**RD2, Adenine nucleotide alpha hydrolases-like superfamily protein in Arabidopsis thaliana [Q9SIJ8]**

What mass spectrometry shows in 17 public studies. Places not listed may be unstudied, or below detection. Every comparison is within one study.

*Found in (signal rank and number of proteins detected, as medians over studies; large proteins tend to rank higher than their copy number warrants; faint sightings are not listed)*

leaf trichomes: rank 300 of 940 (1 study)
seed: rank 890 of 4600 (2 studies, 600 to 1200)
root: rank 990 of 2800 (2 studies, 250 to 1700)
seedling: rank 1100 of 3400 (6 studies, 560 to 1600)
leaf: rank 1000 of 1800 (5 studies, 460 to 1100)

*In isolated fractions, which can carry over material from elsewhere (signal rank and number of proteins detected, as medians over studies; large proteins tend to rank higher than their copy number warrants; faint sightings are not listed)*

cell suspension culture, soluble fraction: rank 680 of 6000 (1 study)
seed, polysomes: rank 1200 of 6400 (1 study)
seed, monosomes: rank 1800 of 6300 (1 study)

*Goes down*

roots of Arabidopsis thaliana seedlings | G. diazotrophicus PAL5 volatiles (21 days) vs no volatiles | 2.1x (n=3)
rof1 rof2 double mutant Arabidopsis thaliana seedlings vs wild-type Arabidopsis thaliana seedlings | rof1 rof2 double mutant vs wild type, both at 22 °C | 1.5x (n=3)